## Gallus gallus GGPS1 (Uncharacterized protein) [A0A1D5NWX3]

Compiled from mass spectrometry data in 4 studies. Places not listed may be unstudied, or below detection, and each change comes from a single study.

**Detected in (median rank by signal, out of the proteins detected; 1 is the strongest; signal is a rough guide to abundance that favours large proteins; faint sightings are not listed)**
brain | no. 3300 of 6300 (1 study)
DT40 cells | no. 3400 of 5100 (2 studies, 2800 to 4000)
chondrogenic micromass culture | no. 4000 of 5900 (1 study)

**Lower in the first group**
day 6 vs day 1 of chondrogenic culture, in chondrogenic micromass cultures from chicken embryonic limb bud chondroprogenitor cells: 1.9× (n=3)